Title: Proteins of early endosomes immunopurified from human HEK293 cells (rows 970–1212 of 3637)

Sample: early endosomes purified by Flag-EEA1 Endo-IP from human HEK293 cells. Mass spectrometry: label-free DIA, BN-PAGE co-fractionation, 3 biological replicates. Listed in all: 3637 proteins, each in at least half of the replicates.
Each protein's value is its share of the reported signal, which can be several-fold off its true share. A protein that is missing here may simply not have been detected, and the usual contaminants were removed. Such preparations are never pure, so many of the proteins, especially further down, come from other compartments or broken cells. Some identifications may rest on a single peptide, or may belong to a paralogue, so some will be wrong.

RTN4RL2 (Reticulon-4 receptor-like 2): 96 ppm; SUPT20H (Transcription factor SPT20 homolog): 96 ppm; TMEM50A (Transmembrane protein 50A): 95 ppm; ENPP1 (Ectonucleotide pyrophosphatase/phosphodiesterase family member 1): 95 ppm; SULF2 (Extracellular sulfatase Sulf-2): 95 ppm; NDRG1 (Protein NDRG1): 95 ppm; F2R (Proteinase-activated receptor 1): 95 ppm; CTSF (Cathepsin F): 95 ppm.
TMEM74 (Transmembrane protein 74): 95 ppm; TMEM97 (Sigma intracellular receptor 2): 95 ppm; AIFM1 (Apoptosis-inducing factor 1, mitochondrial): 94 ppm; SLC52A2 (Solute carrier family 52, riboflavin transporter, member 2): 94 ppm; MET (Hepatocyte growth factor receptor): 94 ppm; UBTD2 (Ubiquitin domain-containing protein 2): 94 ppm; YES1 (Tyrosine-protein kinase Yes): 94 ppm; PKP1 (Plakophilin-1): 94 ppm.
DISC1 (Disrupted in schizophrenia 1 protein): 94 ppm; VTA1 (Vacuolar protein sorting-associated protein VTA1 homolog): 93 ppm; EIF3E (Eukaryotic translation initiation factor 3 subunit E): 93 ppm; CDC42BPB (Serine/threonine-protein kinase MRCK beta): 93 ppm; HS6ST1 (Heparan-sulfate 6-O-sulfotransferase 1): 93 ppm; WDR1 (WD repeat-containing protein 1): 93 ppm; EPHB3 (Ephrin type-B receptor 3): 92 ppm; KIRREL1 (Kin of IRRE-like protein 1): 92 ppm.
SYNJ1 (Synaptojanin-1): 92 ppm; CYB5R3 (cytochrome-b5 reductase): 92 ppm; VPS8 (Vacuolar protein sorting-associated protein 8 homolog): 91 ppm; VPS41 (Vacuolar protein sorting-associated protein 41 homolog): 91 ppm; FKBP15 (FK506-binding protein 15): 91 ppm; EIF3F (Eukaryotic translation initiation factor 3 subunit F): 91 ppm; HAL (Histidine ammonia-lyase): 91 ppm; TFG (Protein TFG): 91 ppm.
NAPB (Beta-soluble NSF attachment protein): 91 ppm; ITGA1 (Integrin alpha-1): 91 ppm; RPS8 (Small ribosomal subunit protein eS8): 90 ppm; PGRMC1 (Membrane-associated progesterone receptor component 1): 90 ppm; UVRAG (UV radiation resistance-associated gene protein): 90 ppm; SERINC3 (Serine incorporator 3): 90 ppm; USP46 (Ubiquitin carboxyl-terminal hydrolase 46): 90 ppm; ABCC1 (Multidrug resistance-associated protein 1): 89 ppm.
SDHA (Succinate dehydrogenase [ubiquinone] flavoprotein subunit, mitochondrial): 89 ppm; HPSE (Heparanase): 89 ppm; SNAP29 (Synaptosomal-associated protein 29): 88 ppm; TMX1 (Thioredoxin-related transmembrane protein 1): 88 ppm; MATN2 (Matrilin-2): 88 ppm; B4GALT5 (Beta-1,4-galactosyltransferase 5): 88 ppm; TBC1D10A (TBC1 domain family member 10A): 88 ppm; ADAM22 (Disintegrin and metalloproteinase domain-containing protein 22): 87 ppm.
STXBP5 (Syntaxin-binding protein 5): 87 ppm; UNC5C (Netrin receptor UNC5C): 87 ppm; UXS1 (UDP-glucuronic acid decarboxylase 1): 87 ppm; SLC22A23 (Solute carrier family 22 member 23): 87 ppm; ATRX (Transcriptional regulator ATRX): 87 ppm; GFRA2 (GDNF family receptor alpha-2): 86 ppm; ANXA6 (Annexin): 86 ppm; TGFBRAP1 (Transforming growth factor-beta receptor-associated protein 1): 86 ppm.
EFCAB14 (EF-hand calcium binding domain 14): 86 ppm; YIPF2 (Protein YIPF2): 86 ppm; CERK (Ceramide kinase): 86 ppm; EEF1A2 (Elongation factor 1-alpha 2): 85 ppm; ADAM11 (Disintegrin and metalloproteinase domain-containing protein 11): 85 ppm; RAN (GTP-binding nuclear protein Ran): 85 ppm; HIP1 (Huntingtin-interacting protein 1): 85 ppm; NNT (NAD(P) transhydrogenase, mitochondrial): 85 ppm.
PKN2 (Serine/threonine-protein kinase N2): 85 ppm; ARL15 (ADP-ribosylation factor-like protein 15): 85 ppm; DHCR24 (Delta(24)-sterol reductase): 85 ppm; FLOT1 (Flotillin-1): 85 ppm; TMEM150C (Transmembrane protein 150C): 85 ppm; PITRM1 (Presequence protease, mitochondrial): 84 ppm; FAM193A (Protein FAM193A): 84 ppm; RPS7 (Small ribosomal subunit protein eS7): 84 ppm.
SNRPD3 (Small nuclear ribonucleoprotein Sm D3): 84 ppm; ABHD17B (Alpha/beta hydrolase domain-containing protein 17B): 84 ppm; WDFY3 (WD repeat and FYVE domain-containing protein 3): 84 ppm; LGR4 (Leucine-rich repeat-containing G-protein coupled receptor 4): 84 ppm; CIB2 (Calcium and integrin-binding family member 2): 84 ppm; TTYH2 (Protein tweety homolog 2): 84 ppm; SSBP1 (Single-stranded DNA-binding protein, mitochondrial): 84 ppm; MFAP3 (Microfibril-associated glycoprotein 3): 84 ppm.
AHCY (Adenosylhomocysteinase): 84 ppm; DENND3 (DENN domain-containing protein 3): 83 ppm; DNM1 (Dynamin-1): 83 ppm; NHSL3 (NHS-like protein 3): 83 ppm; SMOC1 (SPARC-related modular calcium-binding protein 1): 83 ppm; FUCA2 (Plasma alpha-L-fucosidase): 82 ppm; IL1RAP (Interleukin-1 receptor accessory protein): 82 ppm; CSNK1G3 (Casein kinase I isoform gamma-3): 82 ppm.
PTCH1 (Protein patched homolog 1): 82 ppm; RMC1 (Regulator of MON1-CCZ1 complex): 82 ppm; SLC22A5 (Organic cation/carnitine transporter 2): 82 ppm; SEMA4G (Semaphorin-4G): 82 ppm; NECTIN3 (Nectin-3): 82 ppm; ACADM (Medium-chain specific acyl-CoA dehydrogenase, mitochondrial): 81 ppm; AK5 (Adenylate kinase isoenzyme 5): 81 ppm; CCN1 (CCN family member 1): 81 ppm.
ECHS1 (Enoyl-CoA hydratase, mitochondrial): 81 ppm; ETFA (Electron transfer flavoprotein subunit alpha, mitochondrial): 81 ppm; ZFYVE16 (Zinc finger FYVE domain-containing protein 16): 81 ppm; TMEM100 (Transmembrane protein 100): 81 ppm; LAMTOR5 (Ragulator complex protein LAMTOR5): 81 ppm; NEDD8 (Ubiquitin-like protein NEDD8): 80 ppm; GXYLT1 (Glucoside xylosyltransferase 1): 80 ppm; SVIP (Small VCP/p97-interacting protein): 79 ppm.
EPS15L1 (Epidermal growth factor receptor substrate 15-like 1): 79 ppm; RPTOR (Regulatory-associated protein of mTOR): 79 ppm; NCKAP1 (Nck-associated protein 1): 79 ppm; ESYT1 (Extended synaptotagmin-1): 79 ppm; RPS13 (Small ribosomal subunit protein uS15): 79 ppm; H1-8 (Histone H1.8): 79 ppm; TSPAN15 (Tetraspanin-15): 79 ppm; RAB13 (Ras-related protein Rab-13): 79 ppm.
TBC1D7 (TBC1 domain family member 7): 79 ppm; SPIRE1 (Protein spire homolog 1): 78 ppm; SLC26A6 (Solute carrier family 26 member 6): 78 ppm; SNAP91/PICALM (Clathrin coat assembly protein AP180): 78 ppm; PIP5KL1 (Phosphatidylinositol 4-phosphate 5-kinase-like protein 1): 78 ppm; VCP (Transitional endoplasmic reticulum ATPase): 78 ppm; FAT1 (Protocadherin Fat 1): 78 ppm; TMEM54 (Transmembrane protein 54): 78 ppm.
RPS4X (Small ribosomal subunit protein eS4, X isoform): 78 ppm; UBE2N/UBE2NL (Ubiquitin-conjugating enzyme E2 N): 78 ppm; ATP13A2 (Polyamine-transporting ATPase 13A2): 78 ppm; CTDSP1 (Carboxy-terminal domain RNA polymerase II polypeptide A small phosphatase 1): 77 ppm; ZDHHC14 (Palmitoyltransferase ZDHHC14): 77 ppm; NIPAL1 (Magnesium transporter NIPA3): 77 ppm; TNFSF9 (Tumor necrosis factor ligand superfamily member 9): 77 ppm; PI4KA (Phosphatidylinositol 4-kinase alpha): 77 ppm.
PDHB (Pyruvate dehydrogenase E1 component subunit beta, mitochondrial): 77 ppm; ABCG2 (Broad substrate specificity ATP-binding cassette transporter ABCG2): 77 ppm; PIK3C3 (Phosphatidylinositol 3-kinase catalytic subunit type 3): 77 ppm; TMED9 (Transmembrane emp24 domain-containing protein 9): 77 ppm; ACTN4 (Alpha-actinin-4): 77 ppm; SLC9A9 (Sodium/hydrogen exchanger 9): 77 ppm; CYFIP1/CYFIP2 (Cytoplasmic FMR1-interacting protein 1): 77 ppm; GSN (Gelsolin): 76 ppm.
KAZN (Kazrin): 76 ppm; CLINT1 (Clathrin interactor 1): 76 ppm; SLITRK5 (SLIT and NTRK-like protein 5): 76 ppm; GABARAP/GABARAPL2/GABARAPL1 (Gamma-aminobutyric acid receptor-associated protein): 76 ppm; MFSD12 (Major facilitator superfamily domain-containing protein 12): 76 ppm; SLC16A9 (Monocarboxylate transporter 9): 76 ppm; CLCN2 (Chloride channel protein 2): 76 ppm; GOSR1 (Golgi SNAP receptor complex member 1): 76 ppm.
RET (Proto-oncogene tyrosine-protein kinase receptor Ret): 75 ppm; DHCR7 (7-dehydrocholesterol reductase): 75 ppm; RECK (Reversion-inducing cysteine-rich protein with Kazal motifs): 75 ppm; RAB39B (Ras-related protein Rab-39B): 75 ppm; ITGA3 (Integrin alpha-3): 75 ppm; CCT3 (T-complex protein 1 subunit gamma): 75 ppm; CAT (Catalase): 74 ppm; TUBB2A (Tubulin beta-2A chain): 74 ppm.
SNX1 (Sorting nexin-1): 74 ppm; MFSD14B (Hippocampus abundant transcript-like protein 1): 74 ppm; CCT4 (T-complex protein 1 subunit delta): 74 ppm; NECTIN1 (Nectin-1): 74 ppm; NPM1 (Nucleophosmin): 74 ppm; SNX5 (Sorting nexin-5): 74 ppm; GPS2 (G protein pathway suppressor 2): 74 ppm; PSMD4 (26S proteasome non-ATPase regulatory subunit 4): 73 ppm.
LRRC4B (Leucine-rich repeat-containing protein 4B): 73 ppm; TOM1L1 (TOM1-like protein 1): 73 ppm; ABCD4 (Lysosomal cobalamin transporter ABCD4): 73 ppm; ADGRL3 (Adhesion G protein-coupled receptor L3): 73 ppm; MAN2B2 (Epididymis-specific alpha-mannosidase): 73 ppm; MCOLN3 (Mucolipin-3): 73 ppm; PGRMC2 (Membrane-associated progesterone receptor component 2): 73 ppm; MARVELD1 (MARVEL domain-containing protein 1): 73 ppm.
GLRX3 (Glutaredoxin-3): 73 ppm; ZMPSTE24 (CAAX prenyl protease 1 homolog): 73 ppm; BPNT2 (Golgi-resident adenosine 3',5'-bisphosphate 3'-phosphatase): 73 ppm; GOLGA3 (Golgin A3): 73 ppm; TMED10 (Transmembrane emp24 domain-containing protein 10): 72 ppm; EZR/MSN (Ezrin): 72 ppm; MIF (Macrophage migration inhibitory factor): 72 ppm; KIT (Mast/stem cell growth factor receptor Kit): 72 ppm.
SNX11 (Sorting nexin-11): 72 ppm; GOLGA7B/GOLGA7 (Golgin subfamily A member 7B): 72 ppm; RAB11FIP2 (Rab11 family-interacting protein 2): 72 ppm; JAM2 (Junctional adhesion molecule B): 72 ppm; SMPD1 (Sphingomyelin phosphodiesterase): 72 ppm; SPARC (SPARC): 72 ppm; MAN2A2 (Alpha-mannosidase 2x): 72 ppm; GNG5 (Guanine nucleotide-binding protein G(I)/G(S)/G(O) subunit gamma-5): 72 ppm.
TCP1 (T-complex protein 1 subunit alpha): 71 ppm; TBXA2R (Thromboxane A2 receptor): 71 ppm; EIF3A (Eukaryotic translation initiation factor 3 subunit A): 71 ppm; PLEKHM3 (Pleckstrin homology domain-containing family M member 3): 71 ppm; RPS6 (Small ribosomal subunit protein eS6): 71 ppm; WBP2 (WW domain-binding protein 2): 71 ppm; SNX33 (Sorting nexin-33): 71 ppm; ARF3/ARF1 (ADP-ribosylation factor 3): 71 ppm.
KIAA1549 (UPF0606 protein KIAA1549): 70 ppm; TMEM67 (Meckelin): 70 ppm; GRID1 (Glutamate receptor ionotropic, delta-1): 70 ppm; PIK3IP1 (Phosphoinositide-3-kinase-interacting protein 1): 70 ppm; PDHA1 (Pyruvate dehydrogenase E1 component subunit alpha, somatic form, mitochondrial): 70 ppm; RPS9 (Small ribosomal subunit protein uS4): 70 ppm; PLEKHH3 (Pleckstrin homology domain-containing family H member 3): 70 ppm; DDR1 (Epithelial discoidin domain-containing receptor 1): 70 ppm.
CRACR2A (EF-hand calcium-binding domain-containing protein 4B): 69 ppm; SCARA3 (Scavenger receptor class A member 3): 69 ppm; ACO2 (Aconitate hydratase, mitochondrial): 69 ppm; EIF3B (Eukaryotic translation initiation factor 3 subunit B): 69 ppm; OBSCN (Obscurin): 69 ppm; EGFLAM (Pikachurin): 69 ppm; HNRNPD (Heterogeneous nuclear ribonucleoprotein D0): 69 ppm; SLC6A11 (Sodium- and chloride-dependent GABA transporter 3): 69 ppm.
CA12 (Carbonic anhydrase 12): 69 ppm; RPS3A (Small ribosomal subunit protein eS1): 69 ppm; AHNAK (Neuroblast differentiation-associated protein AHNAK): 69 ppm; VPS4A (Vacuolar protein sorting-associated protein 4A): 69 ppm; TMEM109 (Voltage-gated monoatomic cation channel TMEM109): 69 ppm; SUCLG2 (Succinate--CoA ligase [GDP-forming] subunit beta, mitochondrial): 68 ppm; DGCR2 (Integral membrane protein DGCR2/IDD): 68 ppm; STXBP1 (Syntaxin-binding protein 1): 68 ppm.
ICOSLG (ICOS ligand): 68 ppm; GAS6 (Growth arrest-specific protein 6): 68 ppm; PTPRU (Receptor-type tyrosine-protein phosphatase U): 68 ppm; MON1B (Vacuolar fusion protein MON1 homolog B): 68 ppm; GATD3 (Glutamine amidotransferase-like class 1 domain-containing protein 3, mitochondrial): 67 ppm; RPN2 (Dolichyl-diphosphooligosaccharide--protein glycosyltransferase subunit 2): 67 ppm; ATP5PO (ATP synthase peripheral stalk subunit OSCP, mitochondrial): 67 ppm; NUMB (Protein numb homolog): 67 ppm.
LRIG2/LRIG1 (Leucine-rich repeats and immunoglobulin-like domains protein 2): 67 ppm; DYNC1LI2 (Cytoplasmic dynein 1 light intermediate chain 2): 67 ppm; NDUFA4 (Cytochrome c oxidase subunit NDUFA4): 67 ppm; SYS1 (Protein SYS1 homolog): 67 ppm; KIF20A (Kinesin-like protein KIF20A): 67 ppm; IFITM1/IFITM3/IFITM2 (Interferon-induced transmembrane protein 1): 67 ppm; FZD6 (Frizzled-6): 67 ppm; ANOS1 (Anosmin-1): 66 ppm.
FGFR3 (Fibroblast growth factor receptor 3): 66 ppm; RAB6B (Ras-related protein Rab-6B): 66 ppm; ARRB2 (Beta-arrestin-2): 66 ppm; FGD4 (FYVE, RhoGEF and PH domain containing 4): 66 ppm; CCAR1 (Cell division cycle and apoptosis regulator protein 1): 66 ppm; LRP1B (Low-density lipoprotein receptor-related protein 1B): 66 ppm; NAAA (N-acylethanolamine-hydrolyzing acid amidase): 66 ppm; PIK3R4 (Phosphoinositide 3-kinase regulatory subunit 4): 65 ppm.
SLC7A11 (Cystine/glutamate transporter): 65 ppm; GNAZ (Guanine nucleotide-binding protein G(z) subunit alpha): 65 ppm; VASN (Vasorin): 65 ppm.